## Dlgap5 Disks large-associated protein 5 in Mus musculus

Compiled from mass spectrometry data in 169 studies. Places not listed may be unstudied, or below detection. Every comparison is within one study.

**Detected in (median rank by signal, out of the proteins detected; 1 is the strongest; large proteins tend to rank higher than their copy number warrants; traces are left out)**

- posterior presomitic mesoderm: #52 of 7400 (1 study)
- anterior presomitic mesoderm: #84 of 7500 (1 study)
- somites: #100 of 7500 (1 study)
- CT26 cells: #120 of 2100 (1 study)
- MH22a cells: #620 of 6300 (1 study)
- E0771 cells: #840 of 6000 (1 study)
- Th17 cells: #1100 of 6000 (1 study)
- ML-1 cells: #1200 of 7000 (1 study)
- oocytes: #1000 of 3600 (5 studies, 390 to 2000)
- MII oocytes: #1300 of 5200 (3 studies, 1200 to 1600)
- muscle stem cells: #1600 of 6900 (1 study)
- germinal vesicle oocytes: #1300 of 3800 (2 studies, 990 to 1500)
- CGR8 cells: #1600 of 6000 (1 study)
- induced regulatory T cells: #1400 of 3800 (1 study)
- B16-F10 cells: #2000 of 7400 (1 study)
- CLU177 cells: #1500 of 4100 (1 study)
- late 1-cell embryo: #1800 of 5200 (2 studies, 1400 to 2100)
- metaphase II oocytes: #990 of 1600 (1 study)
- reticulocytes: #1200 of 2500 (1 study)
- late 2-cell embryo: #1800 of 5200 (2 studies, 1600 to 2000)
- embryonic fibroblasts: #2000 of 6400 (18 studies, middle half 1700 to 2600)
- embryo: #1800 of 5400 (2 studies, 830 to 2900)
- pluripotent stem cells: #2200 of 7000 (1 study)
- 1-cell embryo: #1200 of 2000 (2 studies, 1100 to 1300)
- lymph node T cells: #2200 of 7000 (1 study)
- embryonic stem cells: #1900 of 5000 (24 studies, middle half 1600 to 2200)
- NIH-3T3 cells: #2100 of 6200 (4 studies, 1200 to 3400)
- bone marrow-derived macrophages: #2200 of 6300 (5 studies, 2000 to 3700)
- Pfa1 cells: #1800 of 4100 (1 study)
- pre-B cells: #1500 of 3100 (1 study)
- cytotoxic T cells: #2300 of 6600 (5 studies, 2100 to 2300)
- MPC3 cells: #1400 of 2500 (1 study)
- full-grown oocytes: #1600 of 3200 (2 studies, 1100 to 2100)
- CD8+ T cells: #2400 of 6800 (10 studies, middle half 2100 to 3200)
- neuroblastoma tumor: #2600 of 8200 (2 studies, 2600 to 2700)
- Th2 cells: #2500 of 7200 (2 studies, 1500 to 3400)
- gastruloids: #2100 of 5000 (1 study)
- T cells: #2500 of 6800 (2 studies, 2100 to 2900)
- mast cells: #2500 of 6600 (1 study)
- MEF cells: #2200 of 5100 (1 study)
- 2-cell embryo: #1500 of 2200 (1 study)
- Pfa1 embryonic fibroblasts: #1700 of 2800 (1 study)
- Hepa 1-6 cells: #2800 of 7800 (1 study)
- C2C12 cells: #2800 of 7200 (1 study)
- mini-oocytes: #2600 of 6000 (1 study)
- blood progenitor cells: #3100 of 8300 (1 study)
- head: #2600 of 5800 (1 study)
- spermatogonia: #2700 of 5900 (2 studies, 2100 to 3300)
- GT1-7 cells: #2100 of 3700 (1 study)
- blastocyst: #2500 of 5100 (2 studies, 2400 to 2500)
- tenocytes: #2700 of 6200 (1 study)
- J774A.1 cells: #2700 of 5900 (1 study)
- lung adenocarcinoma cells: #2600 of 5500 (1 study)
- Ba/F3 cells: #2600 of 5300 (2 studies, 2200 to 3100)
- CD4+ T cells: #3100 of 7100 (3 studies, 3000 to 3900)
- pancreatic cancer organoids: #2600 of 5100 (1 study)
- BMA3.1A7 cells: #2700 of 5500 (1 study)
- retinal progenitor cells: #2600 of 4700 (1 study)
- spleen: #3300 of 7500 (3 studies, 3300 to 4200)
- BV-2 cells: #3100 of 6100 (2 studies, 2200 to 3900)
- MutuDC cells: #3200 of 6400 (1 study)
- round spermatids: #3300 of 7000 (1 study)
- femur: #3200 of 6200 (1 study)
- activated splenocytes: #2900 of 5000 (1 study)
- T-cell blasts: #2600 of 4100 (1 study)
- activated CD4+ T cells: #2800 of 4600 (2 studies, 2500 to 3000)
- pancreatic epithelial cells: #3000 of 5400 (1 study)
- spermatocytes: #3400 of 7000 (1 study)
- LLC cells: #3300 of 5500 (1 study)
- pelvis: #3500 of 6100 (1 study)
- mIMCD-3 cells: #3000 of 4700 (1 study)
- B cells: #3900 of 7500 (1 study)
- immortalized bone marrow-derived macrophages: #3800 of 6300 (1 study)
- γδT17 cells: #3700 of 6100 (1 study)
- colon epithelial cells: #3300 of 4700 (1 study)
- spinal cord stem cell cultures: #4200 of 7700 (1 study)
- bone marrow: #4300 of 7600 (2 studies, 3600 to 4900)
- forearm bone: #4000 of 6400 (1 study)
- hepatoma cells: #4600 of 8600 (1 study)
- spinal cord neural stem cells: #3700 of 5400 (1 study)
- thymus: #4500 of 7900 (2 studies, 3600 to 5400)
- testis: #4400 of 7200 (3 studies, 3400 to 4600)
- MIN6 cells: #4800 of 8300 (1 study)
- bone marrow inflammatory monocytes: #4300 of 6700 (1 study)
- IMG microglial cells: #4900 of 8100 (1 study)
- RAW264.7 cells: #4300 of 6200 (1 study)
- Neuro-2a cells: #4600 of 7200 (2 studies, 4400 to 4800)
- N9 microglia: #4400 of 6300 (1 study)

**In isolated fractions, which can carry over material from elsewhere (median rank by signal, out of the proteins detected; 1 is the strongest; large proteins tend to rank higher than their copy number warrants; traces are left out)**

- embryonic fibroblasts, chromatin gradient fraction 4: #290 of 1900 (1 study)
- embryonic stem cells, mitotic chromosomes: #380 of 3100 (1 study)
- embryonic stem cells, nucleus: #1000 of 4900 (2 studies, 500 to 1600)
- embryonic stem cells, chromatin: #1500 of 7900 (1 study)
- embryonic stem cells, nuclear extract: #1100 of 3800 (1 study)

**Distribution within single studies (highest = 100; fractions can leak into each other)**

- MII oocytes 100, late 1-cell embryo 78, late 2-cell embryo 70, 4-cell embryo 53, down to morula 31
- fractions of neural stem cells: nucleus 100, whole 51, cytosol 40

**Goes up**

- primary B cells from mouse lymph nodes, activated in culture | LPS + IL-4 stimulation vs naive | quantified only in LPS + IL-4 (n=3)
- primary B cells from mouse lymph nodes | activated vs naive | quantified only in Activated control (n=3)
- CD19+ B cells sorted from lymph nodes of adult C57BL/6 mice | LPS and IL-4 (24 h) vs naive | quantified only in LPS + IL-4 (n=3)
- B cells purified from lymph nodes of adult C57BL/6 mice | anti-CD40 (40 h) vs naive | quantified only in CD40 (n=3)
- B cells purified from lymph nodes of adult C57BL/6 mice | anti-CD40 + IL-4 (40 h) vs naive | quantified only in CD40 + IL-4 (n=3)
- B cells purified from lymph nodes of adult C57BL/6 mice | anti-IgM (40 h) vs naive | quantified only in IgM (n=3)
- B cells purified from lymph nodes of adult C57BL/6 mice | anti-IgM + anti-CD40 (40 h) vs naive | quantified only in IgM + CD40 (n=3); this study has 2 more such comparisons
- activated OT-1 CD8 T cells expanded in culture from mouse lymph nodes, fixed and sorted by cell cycle phase | late G1 (high phospho-Rb) vs G0/early G1 (low phospho-Rb) | 1.8-fold (n=3)
- activated OT-1 CD8 T cells expanded in culture from mouse lymph nodes, fixed and sorted by cell cycle phase | S phase vs late G1 phase | 1.8-fold (n=3)
- activated OT-1 CD8 T cells expanded in culture from mouse lymph nodes, fixed and sorted by cell cycle phase | G2 and M phase vs late G1 phase | 2.4-fold (n=3)
- mouse NIH3T3 fibroblasts, fixed and sorted by cell cycle phase | G2 and M phase vs G1 phase | 1.7-fold (n=4)
- oocytes isolated from mouse ovaries | postnatal day 10 vs day 5 | 1.8-fold (n=6)
- oocytes isolated from mouse ovaries | postnatal day 15 vs day 10 | 1.8-fold (n=6)
- right ventricle of mice | Pkp2 conditional knockout vs control | 1.4-fold (n=5)
- sorted male germ cells from mouse testis | early pachytene vs zygotene spermatocytes | 1.6-fold (n=3)

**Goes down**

- splenic B cells from Cd23-cre mice activated for 24 h on CD40L-expressing feeder cells with IL-4 | Eif4a1 knockout vs wild type | 8.7-fold (n=3)
- primary B cells from mouse lymph nodes, activated in culture | rapamycin vs no rapamycin, both with anti-IgM + anti-CD40 + IL-4 | 5-fold (n=3)
- splenic CD23+ B cells from mice, purified and stimulated in vitro | TLR9 ligand added vs none, in wild-type B cells stimulated with anti-IgM and anti-CD40 | 2.2-fold (n=4)
- splenic CD23+ B cells from mice, purified and stimulated in vitro | TLR9 ligand added vs none, in Rock1 knockout B cells stimulated with anti-IgM and anti-CD40 | 2.6-fold (n=4)
- mouse Ba/F3 cells expressing FLT3-ITD with the insertion in the tyrosine kinase domain | quizartinib (24 h) vs untreated | 1.7-fold (n=4)
- subcellular fractions of mouse Ba/F3 cells expressing FLT3-ITD in the juxtamembrane domain | midostaurin (100 nM, 24 h) vs untreated | 2.6-fold (n=3)
- blastocysts from C57BL/6J female x PWK/PhJ male mice, cultured in vitro from 8-cell embryos vs full-grown oocytes of C57BL/6J female mice | blastocyst vs full-grown oocyte | 3.4-fold (n=2)
- primary CD4+ T cells from mice transduced with an empty vector | CD3/CD28 activation for 48 h vs non-stimulated, empty vector | 1.6-fold (n=4)
- cultured mouse cells with mutant ZNG1 vs cultured mouse cells with wild-type ZNG1 | ZNG1 mutant vs wild type, both with Beng50 | 3.6-fold (n=4)
- mouse embryonic fibroblasts and early iPSC colonies during reprogramming with Yamanaka factors | CYLD-deficient vs wild-type, day 3 of reprogramming | 1.7-fold (n=3)
- mouse EPP2 pancreatic cancer cells with doxycycline-induced Cas9 | Elp3 knockout vs control, both DMSO | 1.7-fold (n=5)
- mouse EPP2 pancreatic cancer cells with doxycycline-induced Cas9 | Ctu1 knockout vs control, both with 50 nM rapamycin | 1.7-fold (n=5)
- mouse EPP2 pancreatic cancer cells with doxycycline-induced Cas9 | Elp3 knockout vs control, both with 50 nM rapamycin | 1.9-fold (n=5)
- mouse embryonic stem cell-derived gastruloids | 72 h vs 0 h | 2-fold (n=3)
- mouse embryonic stem cell-derived gastruloids | 96 h vs 0 h | 1.7-fold (n=3)
- mouse embryonic stem cell-derived gastruloids | 120 h vs 0 h | 1.7-fold (n=3)
- J774.2 mouse macrophage cells | Mycobacterium tuberculosis infection (MOI 5, 24 h) vs uninfected | 1.7-fold (n=3)
- mouse macrophages in culture | Neisseria OMVs (50 µg/mL, 24 h) vs PBS | 3.8-fold (n=3)
- macrophages differentiated in culture from mouse Hoxb8 progenitors with M-CSF | poly(I:C) (10 µg/ml, 24 h) vs untrained | 2.7-fold (n=4)
- cultured primary mouse mast cells | IgE, IL-4 and IL-33 vs untreated | 1.9-fold (n=4)
- mouse RAW264.7 macrophage cell line | IFN-γ and LPS (24 h) vs untreated | 6.2-fold (n=3, technical repeats)
- RAW264.7-Dox-Cas9 mouse macrophage cells with Cas9 induced by doxycycline | LPS vs untreated, in ROSA control knockout cells | 1.6-fold (n=3)
- sorted blood reticulocytes of mice | Maea conditional knockout (Vav1-Cre) vs wild type | 1.4-fold (n=2)
- sorted male germ cells from mouse testis | round spermatids vs late diplotene spermatocytes | 1.5-fold (n=3)
- spleen of C57BL/6J mice | 4 weeks vs 1 week of age | 2.6-fold (n=10)
- spleen of C57BL/6J mice | 8 weeks vs 4 weeks of age | 3-fold (n=10)
- splenic B cells from adult C57BL/6J mice | fluvastatin pre-treatment vs none, both LPS + IL-4 in normal medium | 1.5-fold (n=4)

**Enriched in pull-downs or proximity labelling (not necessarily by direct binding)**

- affinity pull-downs from cultured mouse cells | TUBA4A pull-down vs GFP alone | 1900-fold (n=8)
- mitotic lysate pellet of metaphase-arrested mouse E14Tg2a embryonic stem cells | flow-sorted mitotic chromosomes vs mitotic lysate pellet | 4.4-fold (n=3)

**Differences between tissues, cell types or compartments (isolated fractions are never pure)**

- FACS-sorted cells from mouse embryonic stem cell-derived gastruloids | BFP-positive vs reporter-negative cells | 1.9-fold higher (n=3)
- mouse neural stem cells | nucleus vs whole cell input | 2-fold higher (n=4)
- mouse neural stem cells | nucleus vs cytosol | 2.5-fold higher (n=4)
- Mus musculus T-cell blasts | exosomes vs parental cell lysate | 2.1-fold higher (n=3)

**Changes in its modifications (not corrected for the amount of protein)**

- S328 phosphorylation (Q8K4R9): mouse Ba/F3 pro-B cells expressing JAK2 | EPO vs untreated, wild-type JAK2 | 1.8-fold higher (n=4)
- S328 phosphorylation (Q8K4R9): mouse Ba/F3 pro-B cells expressing JAK2 | ruxolitinib and EPO vs EPO alone, wild-type JAK2 | 4.8-fold lower (n=4)
- S328 phosphorylation (Q8K4R9): mouse Ba/F3 cells expressing FLT3-ITD with the insertion in the juxtamembrane domain | quizartinib (24 h) vs untreated | 2.7-fold lower (n=4)
- S328 phosphorylation (Q8K4R9): ULK1/ULK2 double knockout mouse embryonic fibroblasts | HBSS starvation (1 h) vs fed DMEM, in ULK1-re-expressing cells | 1.5-fold higher (n=5)
- S328 phosphorylation (Q8K4R9): Erk1-knockout, Erk2-null mouse embryonic stem cells expressing analogue-sensitive Erk2 Q103A and inducible cRAF-ErT2 | 4OHT induction of cRAF-ErT2 (2 h) vs non-induced, both with DMSO | 1.8-fold higher (n=3)
- S620 phosphorylation (Q8K4R9): mouse embryonic stem cells grown in SILAC medium | etoposide (0.5 µM, 4 h) vs untreated | 6.3-fold lower (n=2)
- S620 phosphorylation (UID73681): mouse IB10 embryonic stem cells | 1 Gy X-rays vs unirradiated, 0.5 h after irradiation | 6.3-fold higher (n=6)
- S620 phosphorylation (Q8K4R9): mouse NIH3T3 cell clones stably expressing human Erk1 | day 3 vs day 1 after plating, wild-type Erk1 | 5.3-fold lower (n=3)
- S66 phosphorylation (Q8K4R9): mouse Ba/F3 pro-B cells expressing JAK2 | ruxolitinib and EPO vs EPO alone, wild-type JAK2 | 2.5-fold higher (n=4)
- S66 phosphorylation (Q8K4R9): mouse Ba/F3 pro-B cells expressing JAK2 V617F | Ybx1 shRNA knockdown vs non-targeting shRNA | 1.7-fold higher (n=4)
- S679 phosphorylation (Q8K4R9): mouse NMuMG mammary epithelial cells stably expressing the indicated construct | Fgfr2 lacking exon 18 overexpression vs GFP | 1.9-fold lower (n=4)
- S680 phosphorylation (Q8K4R9): mouse NMuMG mammary epithelial cells stably expressing the indicated construct | Fgfr2 lacking exon 18 overexpression vs GFP | 1.6-fold lower (n=4)
- S70 phosphorylation (Q8K4R9): mouse 3T3-L1 adipocytes differentiated in culture | TNF vs untreated, both insulin-stimulated | 6.5-fold higher (n=4)
- S70 phosphorylation (Q8K4R9): mouse 3T3-L1 adipocytes differentiated in culture | TNF vs untreated, both unstimulated | 5.4-fold higher (n=4)
- S70 phosphorylation (Q8K4R9): ULK1/ULK2 double knockout mouse embryonic fibroblasts | HBSS starvation (1 h) vs fed DMEM, in ULK1-re-expressing cells | 1.6-fold higher (n=5)
- S70 phosphorylation (Q8K4R9): mouse NIH3T3 cell clones stably expressing human Erk1 | day 3 vs day 1 after plating, wild-type Erk1 | 2-fold lower (n=3)
- S763 phosphorylation (Q8K4R9): ULK1/ULK2 double knockout mouse embryonic fibroblasts | HBSS starvation (1 h) vs fed DMEM, in ULK1-re-expressing cells | 1.7-fold higher (n=5)
- T617 and/or S620 phosphorylation (Q8K4R9): mouse Ba/F3 pro-B cells expressing JAK2 | JAK2 V617F vs wild-type JAK2, both untreated | quantified only in WT untreated (n=4)
- T617 and/or S620 phosphorylation (Q8K4R9): mouse Ba/F3 pro-B cells expressing JAK2 | EPO vs untreated, wild-type JAK2 | quantified only in WT untreated (n=4)
- T617 and/or S620 phosphorylation (Q8K4R9): mouse Ba/F3 pro-B cells expressing JAK2 V617F | Ybx1 shRNA knockdown vs non-targeting shRNA | 2-fold higher (n=4)
- Y159 phosphotyrosine (Q8K4R9): mouse NMuMG mammary epithelial cells stably expressing the indicated construct | Fgfr2 lacking exon 18 vs full-length Fgfr2 | 2.3-fold lower (n=3)